## Escherichia coli yajD, Putative HNH nuclease YajD

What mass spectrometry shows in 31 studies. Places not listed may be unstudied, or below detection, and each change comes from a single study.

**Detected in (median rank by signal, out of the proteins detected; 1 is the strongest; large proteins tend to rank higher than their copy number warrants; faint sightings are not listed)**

- biofilm	rank 800 of 2100 (2 studies, 680 to 920)
- cultured cells (Escherichia coli with Escherichia phage hildybeyeler)	rank 1100 of 2400 (1 study)
- cultured cells	rank 1000 of 2100 (25 studies, middle half 840 to 1200)

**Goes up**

- Escherichia coli BW25113 cells grown anaerobically in LB with nitrate; tusA deletion vs wild type: quantified only in ΔtusA (n=3)

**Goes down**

- Escherichia coli K-12 cells; editing-deficient IleRS vs wild-type IleRS, both with clpB deletion and valine added: 1.8x (n=4)
- Escherichia coli K-12 cells; editing-deficient IleRS vs wild-type IleRS, both with clpB deletion and norvaline added: 2.3x (n=4)
- Escherichia coli K-12 cells; valine added vs no addition, editing-deficient IleRS with clpB deletion: 1.9x (n=4)
- Escherichia coli K-12 cells; norvaline added vs no addition, editing-deficient IleRS with clpB deletion: 2.4x (n=4)
- Escherichia coli K-12 cells; norvaline added vs no addition, editing-deficient IleRS: 1.6x (n=4)
- uropathogenic Escherichia coli CFT073 cells grown in MOPS glucose minimal medium; aerobic vs anaerobic growth, wild type: 2.1x (n=3)
- Escherichia coli K-12 MG1655 cells grown in MOPS glucose minimal medium; aerobic vs anaerobic growth, wild type: 2x (n=3)
- Escherichia coli K-12 cultures grown in LB; carbon starvation (4 h in M9 salts without carbon) vs exponential growth in LB: 6.2x (n=2)
- Escherichia coli K-12 DH5α cells grown in M9LB medium; early stationary phase vs exponential phase: 4.9x (n=3)
- Escherichia coli BW25113 cells grown anaerobically in LB with nitrate; 2,2'-dipyridyl (iron chelation) vs no chelator, in tusA deletion: quantified only in ΔtusA (n=3)
- Escherichia coli BW25113 cells grown in Mueller Hinton broth, stationary phase; tolC ybjP double deletion vs wild type, stationary phase: 1.9x (n=3)
- soluble fraction of E. coli delta metC cells grown in minimal medium to stationary phase; Resc4 expression vs natural metC expression: 2x (n=3)